Combined DOT1L and EZH2 inhibition versus vehicle in human OCI-Ly18 lymphoma cells (1 to 406 of 812)

DOT1L methylates histone H3 lysine 79 at actively transcribed genes. EZH2, the catalytic subunit of Polycomb repressive complex 2, silences genes through H3 lysine 27 trimethylation. OCI-Ly18 germinal center B-cell-like diffuse large B-cell lymphoma cells were treated with inhibitors of both enzymes together or with DMSO vehicle. The aim was to see whether blocking both enzymes breaks down the cells' germinal center program.

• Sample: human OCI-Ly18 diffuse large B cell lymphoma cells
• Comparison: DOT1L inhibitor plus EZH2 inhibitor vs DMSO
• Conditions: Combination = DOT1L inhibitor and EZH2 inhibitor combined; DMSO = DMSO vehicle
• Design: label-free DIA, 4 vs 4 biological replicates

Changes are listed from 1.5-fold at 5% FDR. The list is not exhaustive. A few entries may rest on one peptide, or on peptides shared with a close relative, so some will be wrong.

Of 8008 proteins tested, 592 were higher and 220 lower in “Combination” than in “DMSO”.

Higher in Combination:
gene	protein	fold_change	replicates_agreeing	q
CCPG1	Cell cycle progression protein 1	13×	4/4	0.006
PTPN6	Tyrosine-protein phosphatase non-receptor type 6	12×	4/4	4e-06
ANXA6	Annexin A6	11×	4/4	4e-07
ADGRG1	Adhesion G-protein coupled receptor G1	10×	4/4	0.0004
CDC42BPG	Serine/threonine-protein kinase MRCK gamma	10×	4/4	0.02
MACROH2A2	Core histone macro-H2A.2	8.9×	4/4	4e-05
MELTF	Melanotransferrin	8.2×	4/4	0.004
OCLN	Occludin	8×	4/4	0.01
PLD4	5'-3' exonuclease PLD4	6.7×	4/4	1e-06
RRAS	Ras-related protein R-Ras	6.3×	4/4	0.01
ALDH4A1	Delta-1-pyrroline-5-carboxylate dehydrogenase, mitochondrial	6×	4/4	0.02
IGHD	Immunoglobulin heavy constant delta	5.9×	4/4	0.0005
ICAM3	Intercellular adhesion molecule 3	5.6×	4/4	0.0002
CD44	CD44 antigen	5.3×	4/4	3e-06
PPM1H	Protein phosphatase 1H	4.9×	4/4	9e-06
PLXND1	Plexin-D1	4.9×	4/4	0.009
HSPB1	Heat shock protein beta-1	4.7×	4/4	7e-05
TP53I11	Tumor protein p53-inducible protein 11	4.5×	4/4	1e-06
SLC16A3	Monocarboxylate transporter 4	4.2×	4/4	0.003
TTYH3	Protein tweety homolog 3	4.1×	4/4	2e-05
PREX1	Phosphatidylinositol 3,4,5-trisphosphate-dependent Rac exchanger 1 protein	4.1×	4/4	0.02
COLEC12	Collectin-12	4.1×	4/4	7e-05
GALNT10	Polypeptide N-acetylgalactosaminyltransferase 10	4×	4/4	0.002
KCNA3	Potassium voltage-gated channel subfamily A member 3	4×	4/4	1e-06
IFITM1/IFITM3/IFITM2	Interferon-induced transmembrane protein 1	3.9×	4/4	0.0004
NRCAM	Neuronal cell adhesion molecule	3.9×	4/4	0.0003
ITM2C	Integral membrane protein 2C	3.9×	4/4	1e-06
CHST2	Carbohydrate sulfotransferase 2	3.9×	4/4	0.0006
ADGRE5	Adhesion G protein-coupled receptor E5	3.8×	4/4	0.0001
OSBPL5	Oxysterol-binding protein-related protein 5	3.8×	4/4	9e-05
EFNB1	Ephrin-B1	3.7×	4/4	0.001
COTL1	Coactosin-like protein	3.7×	4/4	3e-06
ALKAL2	ALK and LTK ligand 2	3.7×	4/4	0.002
HSPA12A	Heat shock 70 kDa protein 12A	3.6×	4/4	0.0002
PSAP	Prosaposin	3.5×	4/4	0.0001
FARP1	FERM, ARHGEF and pleckstrin domain-containing protein 1	3.5×	4/4	0.009
LAMP5	Lysosome-associated membrane glycoprotein 5	3.5×	4/4	0.0002
AEBP1	Adipocyte enhancer-binding protein 1	3.5×	4/4	2e-06
PMAIP1	Phorbol-12-myristate-13-acetate-induced protein 1	3.5×	4/4	0.0008
PTMS	Parathymosin	3.4×	4/4	2e-05
KIT	Mast/stem cell growth factor receptor Kit	3.3×	4/4	0.0006
TMEM127	Transmembrane protein 127	3.2×	4/4	0.02
MYLK	Myosin light chain kinase, smooth muscle	3.2×	4/4	1e-06
MTSS1	Protein MTSS 1	3.1×	4/4	0.0002
PARP9	Protein mono-ADP-ribosyltransferase PARP9	3.1×	4/4	2e-05
PIK3R2	Phosphatidylinositol 3-kinase regulatory subunit beta	3.1×	4/4	0.008
GPX7	Glutathione peroxidase 7	3.1×	4/4	0.02
ABHD14A	Protein ABHD14A	3.1×	4/4	0.0006
NBR1	Next to BRCA1 gene 1 protein	3.1×	4/4	9e-07
CORO2B	Coronin-2B	3.1×	4/4	0.001
SYNGR2	Synaptogyrin-2	3×	4/4	2e-05
ADAM15	Disintegrin and metalloproteinase domain-containing protein 15	3×	4/4	0.0002
ZNF512B	Zinc finger protein 512B	3×	4/4	0.01
ABCG1	ATP-binding cassette sub-family G member 1	3×	4/4	5e-05
RAB37	Ras-related protein Rab-37	2.9×	4/4	0.002
CLIC6	Chloride intracellular channel protein 6	2.8×	4/4	4e-05
CABLES1	CDK5 and ABL1 enzyme substrate 1	2.8×	4/4	0.0005
INPP1	Inositol polyphosphate 1-phosphatase	2.8×	4/4	0.0003
NCOA4	Nuclear receptor coactivator 4	2.8×	4/4	0.0001
FTH1	Ferritin heavy chain	2.8×	4/4	1e-06
ITM2A	Integral membrane protein 2A	2.8×	4/4	4e-05
ABCD1	ATP-binding cassette sub-family D member 1	2.8×	4/4	0.0006
ARF1	ADP-ribosylation factor 1	2.8×	4/4	0.0006
ISYNA1	Inositol-3-phosphate synthase 1	2.7×	4/4	0.0003
PPFIA3	Liprin-alpha-3	2.7×	4/4	0.03
CHDH	Choline dehydrogenase, mitochondrial	2.7×	4/4	3e-05
DAPL1	Death-associated protein-like 1	2.7×	4/4	0.0002
SLC27A2	Long-chain fatty acid transport protein 2	2.7×	4/4	1e-05
GM2A	Ganglioside GM2 activator	2.7×	4/4	1e-06
MAPK13	Mitogen-activated protein kinase 13	2.7×	4/4	0.0001
B4GALT6	Beta-1,4-galactosyltransferase 6	2.7×	4/4	0.002
SEZ6L	Seizure 6-like protein	2.7×	4/4	0.02
PACS2	Phosphofurin acidic cluster sorting protein 2	2.7×	4/4	0.0006
PTGR1	Prostaglandin reductase 1	2.7×	4/4	1e-05
FZD6	Frizzled-6	2.7×	4/4	0.006
BMI1	Polycomb complex protein BMI-1	2.6×	4/4	0.0003
PALD1	Paladin	2.6×	4/4	0.03
CA8	Carbonic anhydrase-related protein	2.6×	4/4	8e-05
NLRX1	NLR family member X1	2.6×	4/4	0.001
MVB12B	Multivesicular body subunit 12B	2.6×	4/4	0.003
PSTPIP2	Proline-serine-threonine phosphatase-interacting protein 2	2.6×	4/4	6e-05
MEST	Mesoderm-specific transcript homolog protein	2.6×	4/4	8e-05
AGAP3	Arf-GAP with GTPase, ANK repeat and PH domain-containing protein 3	2.6×	4/4	0.0003
SERPINB6	Serpin B6	2.5×	4/4	1e-06
DMD	Dystrophin	2.5×	4/4	0.02
CLYBL	Citramalyl-CoA lyase, mitochondrial	2.5×	4/4	0.001
OXTR	Oxytocin receptor	2.5×	4/4	0.007
TNFRSF17	Tumor necrosis factor receptor superfamily member 17	2.5×	4/4	6e-05
MACROD1	ADP-ribose glycohydrolase MACROD1	2.5×	4/4	4e-05
TESC	Calcineurin B homologous protein 3	2.5×	4/4	0.007
CRABP1	Cellular retinoic acid-binding protein 1	2.5×	4/4	2e-06
PITPNC1	Cytoplasmic phosphatidylinositol transfer protein 1	2.5×	4/4	0.0005
NEU1	Sialidase-1	2.5×	4/4	0.0003
NDFIP1	NEDD4 family-interacting protein 1	2.5×	4/4	2e-05
CEMIP	Cell migration-inducing and hyaluronan-binding protein	2.5×	4/4	1e-05
CNTN1	Contactin-1	2.5×	4/4	0.0003
HEBP1	Heme-binding protein 1	2.5×	4/4	4e-05
TMEM248	Transmembrane protein 248	2.5×	4/4	0.0003
ABCA3	Phospholipid-transporting ATPase ABCA3	2.5×	4/4	0.004
ARMCX2	Armadillo repeat-containing X-linked protein 2	2.4×	4/4	8e-05
ZMYND11	Zinc finger MYND domain-containing protein 11	2.4×	4/4	0.002
CRYL1	Lambda-crystallin homolog	2.4×	4/4	0.0006
TMT1B	Thiol S-methyltransferase TMT1B	2.4×	4/4	0.03
GNAO1	Guanine nucleotide-binding protein G(o) subunit alpha	2.4×	4/4	1e-05
NLGN1	Neuroligin-1	2.4×	4/4	7e-05
SEPTIN8	Septin-8	2.4×	4/4	2e-06
DTX3	Probable E3 ubiquitin-protein ligase DTX3	2.4×	4/4	0.006
PLXNA2	Plexin-A2	2.4×	4/4	0.005
ITGA6	Integrin alpha-6	2.4×	4/4	5e-05
SPRY2	Protein sprouty homolog 2	2.4×	4/4	0.006
NRP2	Neuropilin-2	2.3×	4/4	0.0006
KIF5A	Kinesin heavy chain isoform 5A	2.3×	4/4	0.003
PARP14	Protein mono-ADP-ribosyltransferase PARP14	2.3×	4/4	0.008
TNIK	TRAF2 and NCK-interacting protein kinase	2.3×	4/4	0.002
DPP10	Inactive dipeptidyl peptidase 10	2.3×	4/4	0.03
TRIOBP	TRIO and F-actin-binding protein	2.3×	4/4	0.007
TMCC3	Transmembrane and coiled-coil domain protein 3	2.3×	4/4	0.007
NECTIN1	Nectin-1	2.3×	4/4	0.002
FAM234A	Protein FAM234A	2.3×	4/4	0.002
FHIT	Bis(5'-adenosyl)-triphosphatase	2.3×	4/4	0.0003
NEIL2	Endonuclease 8-like 2	2.3×	4/4	0.0009
NDRG4	Protein NDRG4	2.3×	4/4	0.0001
GCAT	2-amino-3-ketobutyrate coenzyme A ligase, mitochondrial	2.3×	4/4	1e-05
TCP11L2	T-complex protein 11-like protein 2	2.3×	4/4	0.02
ZDHHC9	Palmitoyltransferase ZDHHC9	2.3×	4/4	0.0001
CMBL	Carboxymethylenebutenolidase homolog	2.3×	4/4	3e-05
CBS	Cystathionine beta-synthase	2.3×	4/4	1e-06
PPIC	Peptidyl-prolyl cis-trans isomerase C	2.3×	4/4	0.006
PTPRJ	Receptor-type tyrosine-protein phosphatase eta	2.3×	4/4	8e-05
IGSF3	Immunoglobulin superfamily member 3	2.2×	4/4	0.001
CEND1	Cell cycle exit and neuronal differentiation protein 1	2.2×	3/3	0.008
MCRIP2	MAPK regulated corepressor interacting protein 2	2.2×	4/4	0.0002
ACY1	Aminoacylase-1	2.2×	4/4	1e-06
ANO10	Anoctamin-10	2.2×	4/4	0.02
GSTM2	Glutathione S-transferase Mu 2	2.2×	4/4	0.0001
HECW2	E3 ubiquitin-protein ligase HECW2	2.2×	4/4	0.0004
DTX3L	E3 ubiquitin-protein ligase DTX3L	2.2×	4/4	2e-05
SLC16A10	Monocarboxylate transporter 10	2.2×	4/4	7e-05
BAIAP2L1	BAR/IMD domain-containing adapter protein 2-like 1	2.2×	4/4	0.0004
ALDH2	Aldehyde dehydrogenase, mitochondrial	2.2×	4/4	2e-06
HLA-F	HLA class I histocompatibility antigen, alpha chain F	2.2×	4/4	0.02
RAB6B	Ras-related protein Rab-6B	2.2×	4/4	0.0006
GLIPR2	Golgi-associated plant pathogenesis-related protein 1	2.2×	4/4	4e-05
STOM	Stomatin	2.2×	4/4	3e-06
NXPH4	Neurexophilin-4	2.2×	4/4	0.002
BLNK	B-cell linker protein	2.2×	4/4	1e-06
CST3	Cystatin-C	2.2×	3/3	0.04
SPCS1	Signal peptidase complex subunit 1	2.2×	3/3	0.02
CAMKV	CaM kinase-like vesicle-associated protein	2.2×	4/4	0.002
CYBA	Cytochrome b-245 light chain	2.2×	4/4	0.0004
NDRG2	Protein NDRG2	2.2×	4/4	0.0001
DPP7	Dipeptidyl peptidase 2	2.1×	4/4	5e-05
ACVR1B	Activin receptor type-1B	2.1×	4/4	0.0001
MPEG1	Macrophage-expressed gene 1 protein	2.1×	4/4	4e-05
JAM3	Junctional adhesion molecule C	2.1×	4/4	0.0004
TRIM32	E3 ubiquitin-protein ligase TRIM32	2.1×	4/4	4e-06
CAP2	Adenylyl cyclase-associated protein 2	2.1×	4/4	0.006
LHFPL2	LHFPL tetraspan subfamily member 2 protein	2.1×	4/4	0.0007
KCTD1	BTB/POZ domain-containing protein KCTD1	2.1×	3/3	0.03
DNAJC25	DnaJ homolog subfamily C member 25	2.1×	3/3	0.005
ABI3	ABI gene family member 3	2.1×	4/4	0.009
GSTM5	Glutathione S-transferase Mu 5	2.1×	4/4	0.0007
SARM1	NAD(+) hydrolase SARM1	2.1×	4/4	0.02
FSD1	Fibronectin type III and SPRY domain-containing protein 1	2.1×	4/4	0.002
CPVL	Probable serine carboxypeptidase CPVL	2.1×	4/4	4e-06
FGGY	FGGY carbohydrate kinase domain-containing protein	2.1×	4/4	0.009
LGALSL	Galectin-related protein	2.1×	4/4	0.002
MBOAT7	Membrane-bound acylglycerophosphatidylinositol O-acyltransferase MBOAT7	2.1×	4/4	0.0008
ADARB1	Double-stranded RNA-specific editase 1	2.1×	4/4	0.007
FABP6	Gastrotropin	2.1×	4/4	2e-05
SERPINB9	Serpin B9	2.1×	4/4	1e-06

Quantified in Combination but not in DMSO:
gene	protein_name	replicates_detected
FCER2	Low affinity immunoglobulin epsilon Fc receptor	4/4
CRYM	Ketimine reductase mu-crystallin	4/4
LGALS3	Galectin-3	4/4
PGAM2	Phosphoglycerate mutase 2	4/4
PDIA2	Protein disulfide-isomerase A2	4/4
FNBP1	Formin-binding protein 1	4/4
EPB41L1	Band 4.1-like protein 1	4/4
TCEA3	Transcription elongation factor A protein 3	4/4
NIBAN2	Protein Niban 2	4/4
SIDT2	SID1 transmembrane family member 2	4/4
SLC25A29	Mitochondrial basic amino acids transporter	4/4
TPM1	Tropomyosin alpha-1 chain	4/4
EPHB2	Ephrin type-B receptor 2	4/4
AIF1L	Allograft inflammatory factor 1-like	4/4
SNCB	Beta-synuclein	4/4
PLXNB2	Plexin-B2	4/4
ABCG2	Broad substrate specificity ATP-binding cassette transporter ABCG2	4/4
CTSH	Pro-cathepsin H	4/4
NT5E	5'-nucleotidase	4/4
KCNJ18/KCNJ12	Inward rectifier potassium channel 18	4/4
TMEM100	Transmembrane protein 100	4/4
INF2	Inverted formin-2	4/4
FAM174B	Membrane protein FAM174B	4/4
ARRB1	Beta-arrestin-1	4/4
COL2A1	Collagen alpha-1(II) chain	4/4
TMC6	Transmembrane channel-like protein 6	4/4
CD48	CD48 antigen	4/4
TMEM119	Transmembrane protein 119	4/4
AK1	Adenylate kinase isoenzyme 1	4/4
ST3GAL1	CMP-N-acetylneuraminate-beta-galactosamide-alpha-2,3-sialyltransferase 1	4/4
FSTL1	Follistatin-related protein 1	4/4
BHLHA15	Class A basic helix-loop-helix protein 15	4/4
FAM83H	Protein FAM83H	4/4
SLC16A2	Monocarboxylate transporter 8	4/4
TMC8	Transmembrane channel-like protein 8	4/4
GRB7	Growth factor receptor-bound protein 7	4/4
ANKRD46	Ankyrin repeat domain-containing protein 46	4/4
SDK2	Protein sidekick-2	4/4
CPQ	Carboxypeptidase Q	4/4
PTGER4	Prostaglandin E2 receptor EP4 subtype	4/4
DHRS2	Dehydrogenase/reductase SDR family member 2, mitochondrial	4/4
SOX2	Transcription factor SOX-2	4/4
MAN2A2	Alpha-mannosidase 2x	4/4
EPS8L2	Epidermal growth factor receptor kinase substrate 8-like protein 2	4/4
FAM171A1	Protein FAM171A1	4/4
HID1	Protein HID1	4/4
BANK1	B-cell scaffold protein with ankyrin repeats	4/4
MYO5B	Unconventional myosin-Vb	4/4
ARHGEF40	Rho guanine nucleotide exchange factor 40	4/4
MOXD1	DBH-like monooxygenase protein 1	4/4
TNFRSF13C	Tumor necrosis factor receptor superfamily member 13C	4/4
PAM	Peptidyl-glycine alpha-amidating monooxygenase	4/4
HYI	Putative hydroxypyruvate isomerase	4/4
NAB1	NGFI-A-binding protein 1	4/4
PLEKHG4	Puratrophin-1	4/4
SEPTIN3	Neuronal-specific septin-3	4/4
PARVG	Gamma-parvin	4/4
UCP2	Dicarboxylate carrier SLC25A8	4/4
B4GALT5	Beta-1,4-galactosyltransferase 5	4/4
ZFP92	Zinc finger protein 92 homolog	4/4
LIMCH1	LIM and calponin homology domains-containing protein 1	4/4
EML1	Echinoderm microtubule-associated protein-like 1	4/4
RAB25	Ras-related protein Rab-25	4/4
SH2D2A	SH2 domain-containing protein 2A	4/4

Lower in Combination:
symbol	description	fold_change	replicates_agreeing	q
PUSL1	tRNA pseudouridine synthase-like 1	7.8×	4/4	0.01
AARS2	Alanine--tRNA ligase, mitochondrial	5.9×	4/4	0.02
AICDA	Single-stranded DNA cytosine deaminase	5×	2/2	7e-05
AIFM2	Ferroptosis suppressor protein 1	3.7×	4/4	0.04
AFF1	AF4/FMR2 family member 1	3.5×	4/4	0.0009
CREB5	Cyclic AMP-responsive element-binding protein 5	3.5×	2/2	0.002
CHPF2	Chondroitin sulfate glucuronyltransferase	3.3×	4/4	0.02
PACSIN1	Protein kinase C and casein kinase substrate in neurons protein 1	3.3×	2/2	0.001
LIMD2	LIM domain-containing protein 2	2.8×	4/4	2e-05
NCF1	Neutrophil cytosol factor 1	2.6×	4/4	5e-06
CGAS	Cyclic GMP-AMP synthase	2.6×	4/4	1e-05
BCAS4	Breast carcinoma-amplified sequence 4	2.5×	4/4	0.03
COX6A1	Cytochrome c oxidase subunit 6A1, mitochondrial	2.5×	4/4	5e-05
UBE2J1	Ubiquitin-conjugating enzyme E2 J1	2.4×	4/4	4e-05
BCL6	B-cell lymphoma 6 protein	2.4×	4/4	6e-05
CASP8AP2	CASP8-associated protein 2	2.3×	4/4	0.04
MEF2B	Myocyte-specific enhancer factor 2B	2.3×	4/4	3e-05
MYL4	Myosin light chain 4	2.3×	4/4	3e-05
METTL2A	tRNA N(3)-cytidine methyltransferase METTL2A	2.3×	4/4	0.004
CGN	Cingulin	2.3×	4/4	0.001
ELL3	RNA polymerase II elongation factor ELL3	2.3×	4/4	0.0005
MBNL3	Muscleblind-like protein 3	2.2×	3/3	0.02
DNAJB14	DnaJ homolog subfamily B member 14	2.2×	4/4	0.0008
CCND3	G1/S-specific cyclin-D3	2.2×	4/4	3e-05
FERMT3	Fermitin family homolog 3	2.2×	4/4	4e-06
HAUS1	HAUS augmin-like complex subunit 1	2.2×	4/4	0.0001
PLEK	Pleckstrin	2.2×	4/4	0.001
SP140	Nuclear body protein SP140	2.2×	4/4	0.0007
PKIG	cAMP-dependent protein kinase inhibitor gamma	2.2×	4/4	0.002
ID3	DNA-binding protein inhibitor ID-3	2.1×	4/4	0.005
KIF2C	Kinesin-like protein KIF2C	2.1×	4/4	2e-06
ZNF808	Zinc finger protein 808	2.1×	4/4	0.03
TCL1B	T-cell leukemia/lymphoma protein 1B	2.1×	4/4	5e-05
NSD2	Histone-lysine N-methyltransferase NSD2	2.1×	4/4	0.002
IFRD1	Interferon-related developmental regulator 1	2.1×	3/3	0.0005
RELB	Transcription factor RelB	2×	4/4	0.001
CYRIA	CYFIP-related Rac1 interactor A	2×	4/4	0.0001
GINS2	DNA replication complex GINS protein PSF2	2×	4/4	0.003
PRKX/PRKY	cAMP-dependent protein kinase catalytic subunit PRKX	2×	3/3	0.008
SMAD1	Mothers against decapentaplegic homolog 1	2×	4/4	0.05
C2CD3	C2 domain-containing protein 3	2×	3/3	0.05
GRAP	GRB2-related adapter protein	2×	4/4	6e-05
ITPKB	Inositol-trisphosphate 3-kinase B	2×	4/4	0.0006
FAM3C	Protein FAM3C	2×	4/4	3e-06
BNIP3	BCL2/adenovirus E1B 19 kDa protein-interacting protein 3	2×	2/2	0.01
ATP6V0C	V-type proton ATPase 16 kDa proteolipid subunit c	2×	4/4	0.02
MTFR2	Mitochondrial fission regulator 2	2×	4/4	0.05
CPM	Carboxypeptidase M	2×	4/4	0.0008
NDUFA1	NADH dehydrogenase [ubiquinone] 1 alpha subcomplex subunit 1	2×	4/4	0.03
NDUFAB1	Acyl carrier protein, mitochondrial	2×	4/4	0.003
ZNF124	Zinc finger protein 124	1.9×	2/2	0.02
KPNA2	Importin subunit alpha-1	1.9×	4/4	5e-06
CDKN2C	Cyclin-dependent kinase 4 inhibitor C	1.9×	4/4	4e-05
LPXN	Leupaxin	1.9×	4/4	2e-05
PPP1R16B	Protein phosphatase 1 regulatory inhibitor subunit 16B	1.9×	4/4	0.001
MEX3B	RNA-binding protein MEX3B	1.9×	3/3	0.001
HMCES	Abasic site processing protein HMCES	1.9×	4/4	4e-05
IREB2	Iron-responsive element-binding protein 2	1.9×	4/4	2e-05
DEF8	Differentially expressed in FDCP 8 homolog	1.9×	2/2	0.03
MID1IP1	Mid1-interacting protein 1	1.9×	4/4	0.0005
PBK	Lymphokine-activated killer T-cell-originated protein kinase	1.9×	4/4	0.0001
ZFP82	Zinc finger protein 82 homolog	1.9×	4/4	0.0009
CDCA2	Cell division cycle-associated protein 2	1.8×	4/4	0.0001
RC3H2	Roquin-2	1.8×	3/3	0.02
DMXL1	DmX-like protein 1	1.8×	4/4	0.008
STK17A	Serine/threonine-protein kinase 17A	1.8×	2/2	0.02
ZWINT	Outer kinetochore KNL1 complex subunit ZWINT	1.8×	4/4	0.0003
TOP2A	DNA topoisomerase 2-alpha	1.8×	4/4	0.006
STK17B	Serine/threonine-protein kinase 17B	1.8×	4/4	0.0004
PLEKHA2	Pleckstrin homology domain-containing family A member 2	1.8×	4/4	0.0001
PPP1R18	Phostensin	1.8×	4/4	1e-05
ZNF296	Zinc finger protein 296	1.8×	4/4	0.0001
APOBEC3B	DNA dC->dU-editing enzyme APOBEC-3B	1.8×	4/4	0.02
FAM241A	Uncharacterized protein FAM241A	1.8×	4/4	0.0002
P4HA2	Prolyl 4-hydroxylase subunit alpha-2	1.8×	4/4	4e-05
UBA7	Ubiquitin-like modifier-activating enzyme 7	1.8×	4/4	0.0001
SLC25A23	Mitochondrial adenyl nucleotide antiporter SLC25A23	1.8×	4/4	0.02
GYPC	Glycophorin-C	1.8×	3/3	0.04
CD22	B-cell receptor CD22	1.8×	4/4	0.0006
CNIH4	Protein cornichon homolog 4	1.8×	4/4	0.002
ISG20	Interferon-stimulated gene 20 kDa protein	1.8×	4/4	7e-05
MASTL	Serine/threonine-protein kinase greatwall	1.8×	4/4	6e-05
MED22	Mediator of RNA polymerase II transcription subunit 22	1.8×	4/4	0.01
CKS1B	Cyclin-dependent kinases regulatory subunit 1	1.8×	4/4	0.002
LIG1	DNA ligase 1	1.8×	4/4	2e-06
GMFG	Glia maturation factor gamma	1.8×	4/4	0.002
CYBB	NADPH oxidase 2	1.8×	4/4	0.0007
VDR	Vitamin D3 receptor	1.8×	4/4	0.002
WDFY4	WD repeat- and FYVE domain-containing protein 4	1.7×	4/4	3e-06
ABLIM1	Actin-binding LIM protein 1	1.7×	4/4	0.0009
SUV39H1	Histone-lysine N-methyltransferase SUV39H1	1.7×	4/4	0.05
MTA3	Metastasis-associated protein MTA3	1.7×	4/4	4e-06
SMN1	Survival motor neuron protein	1.7×	4/4	0.0005
DNLZ	DNL-type zinc finger protein	1.7×	4/4	0.003
MLLT11	Protein AF1q	1.7×	4/4	0.02
EIF3M	Eukaryotic translation initiation factor 3 subunit M	1.7×	4/4	0.007
ZNF227	Zinc finger protein 227	1.7×	3/3	0.02
ZNF101	Zinc finger protein 101	1.7×	4/4	0.001
MCM2	DNA replication licensing factor MCM2	1.7×	4/4	0.0004
UGT8	2-hydroxyacylsphingosine 1-beta-galactosyltransferase	1.7×	4/4	0.01
WDR62	WD repeat-containing protein 62	1.7×	4/4	2e-05
CCNB2	G2/mitotic-specific cyclin-B2	1.7×	4/4	0.001
ME3	NADP-dependent malic enzyme, mitochondrial	1.7×	4/4	0.04
CDCA7	Cell division cycle-associated protein 7	1.7×	4/4	0.02
AKNA	Microtubule organization protein AKNA	1.7×	4/4	0.003
CD70	CD70 antigen	1.7×	4/4	0.0002
EHD1	EH domain-containing protein 1	1.7×	4/4	2e-06
CENPL	Centromere protein L	1.7×	4/4	0.0003
RNF138	E3 ubiquitin-protein ligase RNF138	1.7×	4/4	0.0001
SEPTIN1	Septin-1	1.7×	4/4	0.003
NARF	Nuclear prelamin A recognition factor	1.7×	4/4	0.0008
TXNIP	Thioredoxin-interacting protein	1.7×	4/4	0.007
RAD18	E3 ubiquitin-protein ligase RAD18	1.7×	4/4	0.001
THEMIS2	Protein THEMIS2	1.7×	4/4	0.0004
CCM2	Cerebral cavernous malformations 2 protein	1.7×	4/4	0.0003
CYTH1	Cytohesin-1	1.7×	4/4	0.0008
FAM111B	Serine protease FAM111B	1.7×	4/4	4e-05
TMEM258	Dolichyl-diphosphooligosaccharide--protein glycosyltransferase subunit TMEM258	1.7×	4/4	0.04
MTO1	5-taurinomethyluridine-[tRNA] synthase subunit MTO1, mitochondrial	1.7×	4/4	0.001
HMGA1	High mobility group protein HMG-I/HMG-Y	1.7×	4/4	0.02
WDHD1	WD repeat and HMG-box DNA-binding protein 1	1.7×	4/4	0.0004
CD99	CD99 antigen	1.7×	4/4	0.02
TOPBP1	DNA topoisomerase 2-binding protein 1	1.6×	4/4	0.01
NUSAP1	Nucleolar and spindle-associated protein 1	1.6×	4/4	2e-05
CRIPT	Cysteine-rich PDZ-binding protein	1.6×	4/4	0.006
ELF1	ETS-related transcription factor Elf-1	1.6×	4/4	1e-05
JCHAIN	Immunoglobulin J chain	1.6×	4/4	8e-05
DNMT1	DNA (cytosine-5)-methyltransferase 1	1.6×	4/4	3e-06
MIS18A	Protein Mis18-alpha	1.6×	4/4	0.0002
USP34	Ubiquitin carboxyl-terminal hydrolase 34	1.6×	4/4	8e-05
PCLAF	PCNA-associated factor	1.6×	4/4	4e-05
HERC5	E3 ISG15--protein ligase HERC5	1.6×	4/4	0.0002
USP7	Ubiquitin carboxyl-terminal hydrolase 7	1.6×	4/4	3e-06
MT-ATP6	ATP synthase F(0) complex subunit a	1.6×	4/4	0.007
DCAF12	DDB1- and CUL4-associated factor 12	1.6×	4/4	0.0001
SPAG5	Sperm-associated antigen 5	1.6×	4/4	9e-06
TOMM22	Mitochondrial import receptor subunit TOM22 homolog	1.6×	4/4	0.0001
MEA1	Male-enhanced antigen 1	1.6×	4/4	0.008
ESPL1	Separin	1.6×	4/4	5e-05
HMMR	Hyaluronan mediated motility receptor	1.6×	4/4	6e-05
PPP2R5C	Serine/threonine-protein phosphatase 2A 56 kDa regulatory subunit gamma isoform	1.6×	4/4	3e-05
MKI67	Proliferation marker protein Ki-67	1.6×	4/4	4e-06
DNAJB12	DnaJ homolog subfamily B member 12	1.6×	4/4	0.0008
SDHD	Succinate dehydrogenase [ubiquinone] cytochrome b small subunit, mitochondrial	1.6×	3/3	0.03
RBBP8	DNA endonuclease RBBP8	1.6×	4/4	0.006
PRKRIP1	PRKR-interacting protein 1	1.6×	4/4	0.004
HYPK	Huntingtin-interacting protein K	1.6×	4/4	0.002
NDUFB1	NADH dehydrogenase [ubiquinone] 1 beta subcomplex subunit 1	1.6×	4/4	0.03
DDB2	DNA damage-binding protein 2	1.6×	4/4	9e-05
RAD51	DNA repair protein RAD51 homolog 1	1.6×	4/4	0.0008
NFYA	Nuclear transcription factor Y subunit alpha	1.6×	4/4	0.009
GINS4	DNA replication complex GINS protein SLD5	1.6×	4/4	0.0005
PTPRCAP	Protein tyrosine phosphatase receptor type C-associated protein	1.6×	4/4	0.002
ARHGAP45	Rho GTPase-activating protein 45	1.6×	4/4	4e-05
B4GALT1	Beta-1,4-galactosyltransferase 1	1.6×	4/4	0.001
RPS15	Small ribosomal subunit protein uS19	1.6×	4/4	0.0006
CASP4	Caspase-4	1.6×	4/4	0.0002
APAF1	Apoptotic protease-activating factor 1	1.6×	4/4	0.004
RBM3	RNA-binding protein 3	1.6×	4/4	0.0006
CDC45	Cell division control protein 45 homolog	1.6×	4/4	7e-05
EVI2B	Protein EVI2B	1.6×	3/3	0.03
KIF11	Kinesin-like protein KIF11	1.6×	4/4	4e-06
ZDHHC12	Palmitoyltransferase ZDHHC12	1.6×	3/3	0.04
SCAMP4	Secretory carrier-associated membrane protein 4	1.6×	4/4	0.01
CENPH	Centromere protein H	1.6×	4/4	0.0001
TRAF4	TNF receptor-associated factor 4	1.6×	4/4	0.0007
ANAPC16	Anaphase-promoting complex subunit 16	1.6×	4/4	0.004
GAS7	Growth arrest-specific protein 7	1.6×	4/4	4e-05
CDC42SE2	CDC42 small effector protein 2	1.6×	4/4	0.02
CRYBG1	Beta/gamma crystallin domain-containing protein 1	1.6×	4/4	8e-05
BLK	Tyrosine-protein kinase Blk	1.6×	4/4	0.0004

Key germinal center factors are lower after the combined treatment: BCL6, MEF2B, AICDA and cyclin D3. CD44, ICAM3 and IgD heavy chain rise. Several epithelial or neuronal proteins that B cells do not normally make also appear or increase, including occludin, RAB25 and NRCAM, consistent with release of Polycomb-silenced genes.